Centrosomal protein of 135 kDa (CEP135) in Sus scrofa [A0A287AA61]

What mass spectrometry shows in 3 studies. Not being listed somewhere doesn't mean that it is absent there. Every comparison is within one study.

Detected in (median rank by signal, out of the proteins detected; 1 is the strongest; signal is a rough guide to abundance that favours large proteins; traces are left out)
* sperm; #790 of 1800 (1 study)
* sperm; #1000 of 1700 (1 study)
* endometrium; #3200 of 5100 (1 study)